## Pleurotus ostreatus mycelium proteome on a 30:70 glucose–xylose mixture versus glucose alone [1-202 of 404]

Submerged mycelial cultures of the white-rot fungus Pleurotus ostreatus received either a mixture of 30% glucose and 70% xylose or glucose only, at equal total sugar. Lignocellulosic hydrolysates contain both sugars. Xylose is used through the pentose phosphate pathway after reduction to xylitol and oxidation to xylulose.

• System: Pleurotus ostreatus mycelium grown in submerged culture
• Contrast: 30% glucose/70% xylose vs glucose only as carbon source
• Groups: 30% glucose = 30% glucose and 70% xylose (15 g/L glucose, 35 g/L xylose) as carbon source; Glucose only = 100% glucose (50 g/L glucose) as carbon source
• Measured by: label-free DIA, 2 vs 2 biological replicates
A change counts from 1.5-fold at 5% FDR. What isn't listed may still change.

Of 3165 proteins tested, 219 were higher and 185 lower in “30% glucose” than in “Glucose only”.

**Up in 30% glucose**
gene	accession	protein name	factor	same direction in	q
PLEOSDRAFT_1085824	A0A067N9M9	Ricin B-type lectin domain-containing protein	14-fold	2/2	6e-05
PLEOSDRAFT_1040478	A0A067NKI5	Phage protein	9.8-fold	2/2	8e-06
PLEOSDRAFT_1103731	A0A067P000	IgGFc_binding domain-containing protein	9.2-fold	2/2	6e-05
PLEOSDRAFT_1087353	A0A067NGJ1	DUF1579 domain-containing protein	9.2-fold	2/2	9e-06
PLEOSDRAFT_1111900	A0A067NL50	Abhydrolase_4 domain-containing protein	5.7-fold	2/2	6e-05
PLEOSDRAFT_1113794	A0A067NBY0	GPI anchored protein	5.2-fold	2/2	0.0002
PLEOSDRAFT_1043428	A0A067NFR7	DOPA-like domain-containing protein	4.9-fold	2/2	0.001
PLEOSDRAFT_1098824	A0A067NXS7	GMC_OxRdtase_N domain-containing protein	4.7-fold	2/2	0.03
PLEOSDRAFT_1089818	A0A067NEZ0	Protein kinase domain-containing protein	4.5-fold	2/2	0.0007
PLEOSDRAFT_1048990	A0A067NHA8	FAD-binding PCMH-type domain-containing protein	4.4-fold	2/2	6e-05
PLEOSDRAFT_157468	A0A067NNV4	Methyltransf_2 domain-containing protein	4.3-fold	2/2	0.0009
PLEOSDRAFT_1056728	A0A067NVV7	L-lactate dehydrogenase (Cytochrome)	4.2-fold	2/2	6e-05
PLEOSDRAFT_161080	A0A067NMQ1	Bulb-type lectin domain-containing protein	3.9-fold	2/2	0.0006
PLEOSDRAFT_1093936	A0A067NMF5	NAD-binding protein	3.8-fold	2/2	6e-05
PLEOSDRAFT_1098832	A0A067PAG4	Putative GMC-oxidase	3.7-fold	2/2	0.0003
PLEOSDRAFT_1085502	A0A067N876	Heme peroxidase	3.6-fold	2/2	9e-05
PLEOSDRAFT_1087183	A0A067N6J9	FAD-binding PCMH-type domain-containing protein	3.6-fold	2/2	6e-05
PLEOSDRAFT_1110655	A0A067P2Y9	PHB domain-containing protein	3.6-fold	2/2	6e-05
PLEOSDRAFT_1109146	A0A067N649	PKS_ER domain-containing protein	3.5-fold	2/2	0.002
PLEOSDRAFT_51149	A0A067NTZ7	Epimerase domain-containing protein	3.4-fold	2/2	0.0007
PLEOSDRAFT_1069900	A0A067NVT9	RRM domain-containing protein	3.4-fold	2/2	8e-05
PLEOSDRAFT_1069395	A0A067PBH4	CDP-diacylglycerol--serine O-phosphatidyltransferase	3.4-fold	2/2	0.005
PLEOSDRAFT_171939	A0A067NFQ3	NmrA domain-containing protein	3.3-fold	2/2	0.008
PLEOSDRAFT_1032080	A0A067P0P2	Cytochrome P450	3.1-fold	2/2	0.0001
PLEOSDRAFT_1077302	A0A067NKN8	Aldo_ket_red domain-containing protein	3-fold	2/2	6e-05
PLEOSDRAFT_1076282	A0A067NRD2	FAD-binding PCMH-type domain-containing protein	2.9-fold	2/2	6e-05
PLEOSDRAFT_1034967	A0A067NYK8	BTB_2 domain-containing protein	2.8-fold	2/2	0.0001
PLEOSDRAFT_1092477	A0A067NVZ0	Diaminopimelate epimerase-like protein	2.8-fold	2/2	0.002
PLEOSDRAFT_1091949	A0A067P833	Cytochrome P450	2.7-fold	2/2	9e-05
PLEOSDRAFT_1071241	A0A067NII7	Formate dehydrogenase	2.7-fold	2/2	0.0002
PLEOSDRAFT_1104233	A0A067NI68	Aldo_ket_red domain-containing protein	2.7-fold	2/2	0.002
PLEOSDRAFT_1087970	A0A067PBW5	Aldo_ket_red domain-containing protein	2.7-fold	2/2	0.0002
PLEOSDRAFT_1105254	A0A067NRW7	Glutathione S-transferase	2.7-fold	2/2	0.0002
PLEOSDRAFT_1098934	A0A067PAP3	PKS_ER domain-containing protein	2.6-fold	2/2	0.0002
PLEOSDRAFT_1090489	A0A067NLA1	Secreted protein	2.6-fold	2/2	0.02
PLEOSDRAFT_170656	A0A067NKW2	TcdB_toxin_midN domain-containing protein	2.6-fold	2/2	0.0003
PLEOSDRAFT_163326	A0A067NE99	Secreted protein	2.6-fold	2/2	0.0001
PLEOSDRAFT_1090768	A0A067NHG1	Aldedh domain-containing protein	2.5-fold	2/2	0.0002
PLEOSDRAFT_152448	A0A067P3U8	Aldo_ket_red domain-containing protein	2.5-fold	2/2	0.0009
PLEOSDRAFT_1094871	A0A067N6N2	MFS domain-containing protein	2.5-fold	2/2	0.004
PLEOSDRAFT_1067024	A0A067NPK7	Isocitrate lyase	2.5-fold	2/2	0.0004
PLEOSDRAFT_1062047	A0A067P7T0	Macrofage activating glycoprotein	2.4-fold	2/2	0.0009
PLEOSDRAFT_1058849	A0A067NAX0	Urease	2.4-fold	2/2	0.03
PLEOSDRAFT_1092227	A0A067NUF3	Acetyl-CoA synthetase-like protein	2.4-fold	2/2	0.005
PLEOSDRAFT_1080027	A0A067NGP7	Carbohydrate-binding module family 13 protein	2.4-fold	2/2	0.0009
PLEOSDRAFT_1038297	A0A067NNF1	CipC protein	2.4-fold	2/2	0.003
PLEOSDRAFT_168595	A0A067NSY3	CP2 domain-containing protein	2.4-fold	2/2	0.0006
PLEOSDRAFT_1089032	A0A067NM66	Glyco_hydro_cc domain-containing protein	2.4-fold	2/2	0.003
PLEOSDRAFT_1031557	A0A067PBH9	ESCRT-I complex subunit TSG101	2.4-fold	2/2	0.002
PLEOSDRAFT_1096037	A0A067P2T7	Plant-expansin-like protein	2.4-fold	2/2	0.001
PLEOSDRAFT_165665	A0A067NSJ0	Epimerase domain-containing protein	2.3-fold	2/2	0.004
PLEOSDRAFT_163899	A0A067P4Q8	PNPLA domain-containing protein	2.3-fold	2/2	0.0002
PLEOSDRAFT_1112885	A0A067NJD4	Acetyl-CoA synthetase-like protein	2.3-fold	2/2	0.002
PLEOSDRAFT_160636	A0A067NDV5	Carboxylic ester hydrolase	2.3-fold	2/2	0.0007
PLEOSDRAFT_1063808	A0A067NY20	S-(hydroxymethyl)glutathione dehydrogenase	2.3-fold	2/2	0.0006
PLEOSDRAFT_38832	A0A067NTW5	ABC transporter domain-containing protein	2.2-fold	2/2	0.03
PLEOSDRAFT_1064593	A0A067NP65	Amino_oxidase domain-containing protein	2.2-fold	2/2	0.001
PLEOSDRAFT_1035376	A0A067NUR1	DJ-1_PfpI domain-containing protein	2.2-fold	2/2	0.007
PLEOSDRAFT_171925	A0A067NEP8	FAD-binding PCMH-type domain-containing protein	2.2-fold	2/2	0.0004
PLEOSDRAFT_1078033	A0A067NN11	PKS_ER domain-containing protein	2.2-fold	2/2	0.01
PLEOSDRAFT_1109120	A0A067N629	Thioredoxin domain-containing protein	2.2-fold	2/2	0.001
PLEOSDRAFT_1055238	A0A067NMV9	Glutathione S-transferase	2.1-fold	2/2	0.0006
PLEOSDRAFT_1101734	A0A067P2Y4	Tudor domain-containing protein	2.1-fold	2/2	0.005
PLEOSDRAFT_1092788	A0A067NLT9	Metalloprotease	2.1-fold	2/2	0.02
PLEOSDRAFT_1098760	A0A067PA73	Cupin domain-containing protein	2.1-fold	2/2	0.004
PLEOSDRAFT_1061513	A0A067P0S2	GST N-terminal domain-containing protein	2.1-fold	2/2	0.005
PLEOSDRAFT_1078151	A0A067NFE1	PKS_ER domain-containing protein	2.1-fold	2/2	0.001
PLEOSDRAFT_1102620	A0A067NWQ6	PNPLA domain-containing protein	2.1-fold	2/2	0.001
AIM41	A0A067NJ99	Altered inheritance of mitochondria protein 41	2.1-fold	2/2	0.002
PLEOSDRAFT_1032427	A0A067PAD8	Nudix hydrolase domain-containing protein	2.1-fold	2/2	0.004
PLEOSDRAFT_1110514	A0A067PAB4	HMA domain-containing protein	2.1-fold	2/2	0.005
PLEOSDRAFT_40885	A0A067NNU1	Thioredoxin domain-containing protein	2.1-fold	2/2	0.0003
PLEOSDRAFT_1062901	A0A067NS80	CN hydrolase domain-containing protein	2.1-fold	2/2	0.0009
PLEOSDRAFT_1094427	A0A067NCS4	J domain-containing protein	2-fold	2/2	0.005
PLEOSDRAFT_1079552	A0A067N6H1	HET domain-containing protein	2-fold	2/2	0.02
PLEOSDRAFT_1112018	A0A067NZB0	Peptidase A1 domain-containing protein	2-fold	2/2	0.005
PLEOSDRAFT_1062816	A0A067NSH1	DUF2235 domain-containing protein	2-fold	2/2	0.005
PLEOSDRAFT_1093612	A0A067NWC0	FAA_hydrolase domain-containing protein	2-fold	2/2	0.0006
PLEOSDRAFT_1060441	A0A067NXP0	VWFA domain-containing protein	2-fold	2/2	0.02
PLEOSDRAFT_1053341	A0A067P6M2	Glycoside hydrolase family 16 protein	2-fold	2/2	0.004
PLEOSDRAFT_1096427	A0A067NZ69	NAD(P)-bd_dom domain-containing protein	2-fold	2/2	0.001
PLEOSDRAFT_1097157	A0A067NNA2	PKS_ER domain-containing protein	1.9-fold	2/2	0.0009
PLEOSDRAFT_1076728	A0A067NKR4	RRM domain-containing protein	1.9-fold	2/2	0.003
PLEOSDRAFT_1111477	A0A067NS12	HABP4_PAI-RBP1 domain-containing protein	1.9-fold	2/2	0.0007
PLEOSDRAFT_1066284	A0A067NG35	Mitochondrial carrier	1.9-fold	2/2	0.009
PLEOSDRAFT_1055486	A0A067P0U4	Charged multivesicular body protein 5	1.9-fold	2/2	0.0009
PLEOSDRAFT_1114567	A0A067NF67	GSDH domain-containing protein	1.9-fold	2/2	0.002
PLEOSDRAFT_1041642	A0A067NN56	CID domain-containing protein	1.9-fold	2/2	0.02
PLEOSDRAFT_1063672	A0A067NXR7	Related to BFR1-Nuclear segregation protein	1.9-fold	2/2	0.0007
PLEOSDRAFT_175704	A0A067P4Q7	t-SNARE coiled-coil homology domain-containing protein	1.9-fold	2/2	0.03
PLEOSDRAFT_1053317	A0A067P6J4	RRM domain-containing protein	1.9-fold	2/2	0.01
PLEOSDRAFT_159983	A0A067NBF4	NAD-binding protein	1.9-fold	2/2	0.0006
PLEOSDRAFT_1038306	A0A067NLH2	Copper radical oxidase	1.9-fold	2/2	0.002
PLEOSDRAFT_1091945	A0A067P829	DUF3421 domain-containing protein	1.9-fold	2/2	0.01
PLEOSDRAFT_153711	A0A067P9M6	RRF domain-containing protein	1.9-fold	2/2	0.02
PLEOSDRAFT_1090141	A0A067NQ75	Thioredoxin domain-containing protein	1.9-fold	2/2	0.0008
PLEOSDRAFT_1099406	A0A067NZX1	ADF-H domain-containing protein	1.9-fold	2/2	0.0006
PLEOSDRAFT_1087944	A0A067P0W0	NMO domain-containing protein	1.9-fold	2/2	0.05
PLEOSDRAFT_1095962	A0A067P286	Succinate--CoA ligase	1.8-fold	2/2	0.001
PLEOSDRAFT_1061348	A0A067PBA2	ADH_N domain-containing protein	1.8-fold	2/2	0.003
PLEOSDRAFT_1114482	A0A067N293	Uncharacterized protein	1.8-fold	2/2	0.02

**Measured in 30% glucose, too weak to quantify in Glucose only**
gene name	accession	protein name	replicates detected
PLEOSDRAFT_155680	A0A067P547	Conserved secreted protein	2/2

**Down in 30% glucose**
symbol	protein id	protein name	factor	same direction in	q
PLEOSDRAFT_22569	A0A067NXD4	Peptide hydrolase	4.9-fold	2/2	0.0002
PLEOSDRAFT_1062065	A0A067P6D9	PSDC domain-containing protein	4.7-fold	2/2	0.001
PLEOSDRAFT_1097414	A0A067NNQ5	NACHT domain-containing protein	4.4-fold	2/2	0.003
PLEOSDRAFT_1040267	A0A067P1X3	Glycoside hydrolase family 16 protein	4.1-fold	2/2	0.0001
PLEOSDRAFT_1054597	A0A067P6M4	Carbohydrate-binding module family 13 protein	4.1-fold	2/2	0.0003
PLEOSDRAFT_1088548	A0A067NRZ7	Peptidase_S8 domain-containing protein	3.4-fold	2/2	0.0003
PLEOSDRAFT_1034376	A0A067P8A9	FAD-binding FR-type domain-containing protein	3.3-fold	2/2	0.0002
PLEOSDRAFT_1040870	A0A067NTQ1	Peptidase A1 domain-containing protein	2.9-fold	2/2	0.001
PLEOSDRAFT_1051309	A0A067N575	C2H2-type domain-containing protein	2.9-fold	2/2	0.0007
PLEOSDRAFT_1101341	A0A067P3C5	Peptide-N4-(N-acetyl-beta-glucosaminyl)asparagine amidase A	2.8-fold	2/2	0.0005
PLEOSDRAFT_1096996	A0A067NJF4	Glucosamine-6-phosphate isomerase	2.8-fold	2/2	0.0005
PLEOSDRAFT_1111274	A0A067NR56	DIOX_N domain-containing protein	2.8-fold	2/2	0.004
PLEOSDRAFT_1088565	A0A067P4S5	60S ribosomal protein L13	2.7-fold	2/2	0.0009
PLEOSDRAFT_29772	A0A067NLC9	CMD domain-containing protein	2.7-fold	2/2	0.0003
PLEOSDRAFT_1102691	A0A067NWY8	CVNH domain-containing protein	2.6-fold	2/2	0.004
PLEOSDRAFT_1060760	A0A067NYB7	Jacalin-type lectin domain-containing protein	2.5-fold	2/2	0.0002
PLEOSDRAFT_1068722	A0A067N2Z9	Ceramide very long chain fatty acid hydroxylase	2.5-fold	2/2	0.01
PLEOSDRAFT_1059012	A0A067NJ13	Pyr_redox_2 domain-containing protein	2.5-fold	2/2	0.01
PLEOSDRAFT_1061613	A0A067PDR3	Cerato-platanin	2.5-fold	2/2	0.009
PLEOSDRAFT_1066640	A0A067NBW9	Ser-Thr-rich glycosyl-phosphatidyl-inositol-anchored membrane family-domain-containing protein	2.4-fold	2/2	0.001
PLEOSDRAFT_1041897	A0A067NV10	Similar to	2.4-fold	2/2	0.002
PLEOSDRAFT_1073557	A0A067PA52	UPF0658 Golgi apparatus membrane protein C23H3.04	2.4-fold	2/2	0.002
PLEOSDRAFT_1070894	A0A067NMU9	60S ribosomal protein L36	2.4-fold	2/2	0.01
PLEOSDRAFT_1068826	A0A067NEH8	RNA helicase	2.4-fold	2/2	0.0006
PLEOSDRAFT_1111045	A0A067NVS1	TSPc domain-containing protein	2.4-fold	2/2	0.002
PLEOSDRAFT_1093037	A0A067NZH7	MFS domain-containing protein	2.3-fold	2/2	0.0002
PLEOSDRAFT_1111004	A0A067P681	Cytochrome P450	2.3-fold	2/2	0.004
PLEOSDRAFT_1037343	A0A067NPY5	GMC_OxRdtase_N domain-containing protein	2.3-fold	2/2	0.001
PLEOSDRAFT_3428	A0A067NL98	AB hydrolase-1 domain-containing protein	2.2-fold	2/2	0.002
PLEOSDRAFT_1068404	A0A067NH17	40S ribosomal protein S14	2.2-fold	2/2	0.05
PLEOSDRAFT_1074109	A0A067PDT3	Phosphoglycerate mutase-like protein	2.2-fold	2/2	0.0002
PLEOSDRAFT_1062010	A0A067NV33	60S ribosomal protein L39	2.2-fold	2/2	0.006
PLEOSDRAFT_1051587	A0A067NX31	Ribosomal protein L34e	2.2-fold	2/2	0.001
PLEOSDRAFT_1087603	A0A067NXY7	60S ribosomal protein L27	2.2-fold	2/2	0.01
PLEOSDRAFT_161310	A0A067NCH3	Erg28-like protein	2.1-fold	2/2	0.03
PLEOSDRAFT_1088025	A0A067P478	Cerato-platanin	2.1-fold	2/2	0.03
PLEOSDRAFT_1089539	A0A067NIV8	Phosphoenolpyruvate carboxykinase	2.1-fold	2/2	0.0006
PLEOSDRAFT_1097411	A0A067NNL6	Non-specific serine/threonine protein kinase	2.1-fold	2/2	0.002
PLEOSDRAFT_154703	A0A067NPY5	GMC_OxRdtase_N domain-containing protein	2.1-fold	2/2	0.002
PLEOSDRAFT_1091457	A0A067NZA1	Autophagy-related protein 9	2.1-fold	2/2	0.02
PLEOSDRAFT_1088526	A0A067P301	Ribosomal protein L15	2.1-fold	2/2	0.0006
PLEOSDRAFT_1055199	A0A067NQC5	Leucine-rich repeat domain-containing protein	2.1-fold	2/2	0.02
PLEOSDRAFT_1097095	A0A067NJW7	Oxaloacetate acetylhydrolase	2.1-fold	2/2	0.005
PLEOSDRAFT_1089538	A0A067NUZ3	Phosphoenolpyruvate carboxykinase (ATP)	2.1-fold	2/2	0.0006
PLEOSDRAFT_1091506	A0A067P2K4	KOW domain-containing protein	2.1-fold	2/2	0.03
PLEOSDRAFT_1056091	A0A067NTX9	Manganese lipoxygenase	2.1-fold	2/2	0.009
PLEOSDRAFT_1064355	A0A067P101	Ribosomal_L2_C domain-containing protein	2-fold	2/2	0.009
PLEOSDRAFT_1066156	A0A067NFS2	Ribosomal protein L37	2-fold	2/2	0.006
PLEOSDRAFT_1062070	A0A067P7W0	Histone H2A	2-fold	2/2	0.004
ZIP2	A0A067NGT8	ZIP superfamily	2-fold	2/2	0.007
PLEOSDRAFT_1064585	A0A067P1W9	Glycoside hydrolase family 16 protein	2-fold	2/2	0.03
PLEOSDRAFT_1088261	A0A067NSE6	Ribosomal protein L19	2-fold	2/2	0.002
PLEOSDRAFT_1060405	A0A067NXJ5	Glycosyltransferase family 69 protein	2-fold	2/2	0.005
PLEOSDRAFT_1062479	A0A067NTX2	TauD domain-containing protein	2-fold	2/2	0.002
PLEOSDRAFT_1016358	A0A067P077	KOW domain-containing protein	2-fold	2/2	0.004
PLEOSDRAFT_1064378	A0A067P120	Glycoside hydrolase family 2 protein	2-fold	2/2	0.0006
PLEOSDRAFT_1044894	A0A067NGR8	Ribos_L4_asso_C domain-containing protein	2-fold	2/2	0.005
PLEOSDRAFT_1033314	A0A067NUF0	Carbohydrate-binding module family 13 protein	2-fold	2/2	0.006
PLEOSDRAFT_30004	A0A067NTJ8	Fungal_trans domain-containing protein	1.9-fold	2/2	0.01
PLEOSDRAFT_1089612	A0A067NMB6	Uncharacterized protein	1.9-fold	2/2	0.001
PLEOSDRAFT_1047810	A0A067NKL2	Beta-lactamase domain-containing protein	1.9-fold	2/2	0.005
PLEOSDRAFT_51396	A0A067NS81	Flavodoxin-like domain-containing protein	1.9-fold	2/2	0.02
PLEOSDRAFT_41292	A0A067NC39	ThuA domain-containing protein	1.9-fold	2/2	0.005
PLEOSDRAFT_1092754	A0A067NM31	Gamma interferon inducible lysosomal thiol reductase	1.9-fold	2/2	0.004
PLEOSDRAFT_1090764	A0A067NGG9	Copper radical oxidase	1.9-fold	2/2	0.003
PLEOSDRAFT_1032693	A0A067P057	SurE domain-containing protein	1.9-fold	2/2	0.02
PLEOSDRAFT_1087818	A0A067PC30	60S ribosomal protein L7	1.9-fold	2/2	0.001
PLEOSDRAFT_1114133	A0A067N718	SurE domain-containing protein	1.9-fold	2/2	0.005
PLEOSDRAFT_1053206	A0A067NVM1	alpha-1,2-Mannosidase	1.9-fold	2/2	0.005
PLEOSDRAFT_1109874	A0A067NG89	Extracellular metalloproteinase	1.9-fold	2/2	0.004
PLEOSDRAFT_1053176	A0A067P7Q0	Ribosomal_L18e/L15P domain-containing protein	1.9-fold	2/2	0.01
PLEOSDRAFT_1053977	A0A067P4P1	Ribosomal_S17_N domain-containing protein	1.9-fold	2/2	0.006
PLEOSDRAFT_170645	A0A067NKX9	DH domain-containing protein	1.9-fold	2/2	0.005
PLEOSDRAFT_1034680	A0A067NUA1	Glycoside hydrolase family 3 protein	1.9-fold	2/2	0.004
PLEOSDRAFT_1035282	A0A067NUL1	alpha-1,2-Mannosidase	1.9-fold	2/2	0.005
PLEOSDRAFT_1068380	A0A067N6B7	60S ribosomal protein L38	1.8-fold	2/2	0.01
PLEOSDRAFT_1112875	A0A067NWY0	40S ribosomal protein S23	1.8-fold	2/2	0.02
PLEOSDRAFT_1032663	A0A067P102	Amidase domain-containing protein	1.8-fold	2/2	0.005
PLEOSDRAFT_1111258	A0A067NQM0	40S ribosomal protein S29	1.8-fold	2/2	0.01
PLEOSDRAFT_1077820	A0A067NGT5	60S ribosomal protein L37a	1.8-fold	2/2	0.004
PLEOSDRAFT_1079473	A0A067N8R3	Spindle pole body component	1.8-fold	2/2	0.03
PLEOSDRAFT_1054789	A0A067NXJ3	40S ribosomal protein S17	1.8-fold	2/2	0.03
PLEOSDRAFT_1057271	A0A067NFH4	40S ribosomal protein S15	1.8-fold	2/2	0.009
PLEOSDRAFT_1059085	A0A067NAA5	Glycoside hydrolase family 79 protein	1.8-fold	2/2	0.03
PLEOSDRAFT_1047157	A0A067ND89	S5A_REDUCTASE domain-containing protein	1.8-fold	2/2	0.009
PLEOSDRAFT_1039395	A0A067NLM2	PQQ_3 domain-containing protein	1.8-fold	2/2	0.01
PLEOSDRAFT_1113180	A0A067NSV8	RING-type domain-containing protein	1.8-fold	2/2	0.02
PLEOSDRAFT_1032808	A0A067PB61	Amidohydro-rel domain-containing protein	1.8-fold	2/2	0.001
RPS1	A0A067NQG0	40S ribosomal protein S1	1.8-fold	2/2	0.006
PLEOSDRAFT_1045423	A0A067NN37	Plant-expansin-like protein	1.8-fold	2/2	0.007
PLEOSDRAFT_30562	A0A067NEY2	60S ribosomal protein L8	1.8-fold	2/2	0.01
PLEOSDRAFT_1104877	A0A067NVQ3	Protein RER1	1.8-fold	2/2	0.009
PLEOSDRAFT_1068287	A0A067N619	Isomerase YbhE	1.8-fold	2/2	0.002
PLEOSDRAFT_1025128	A0A067NC11	Ribosomal_L23eN domain-containing protein	1.8-fold	2/2	0.008
PLEOSDRAFT_1053014	A0A067NUU3	40S ribosomal protein S6	1.8-fold	2/2	0.002
PLEOSDRAFT_1113268	A0A067NFV5	Actin filament-coating protein tropomyosin	1.7-fold	2/2	0.002
PLEOSDRAFT_159574	A0A067NF85	Protein kinase domain-containing protein	1.7-fold	2/2	0.03
PLEOSDRAFT_1092656	A0A067NL69	Mannosyl-glycoprotein endo-beta-N-acetylglucosaminidase	1.7-fold	2/2	0.05
PLEOSDRAFT_157203	A0A067NR58	Zn-dependent exopeptidase	1.7-fold	2/2	0.002
plyA	A0A067NCW7	Ostreolysin-like protein	1.7-fold	2/2	0.008

Higher in the xylose-rich mixture are a ricin B-type lectin, two GMC oxidoreductases, two cytochrome P450s and a heme peroxidase, suggesting broader oxidative and secondary metabolism. Lower are several ribosomal proteins (L13, L36, S1, S13, L22e), secreted peptidases and a cerato-platanin.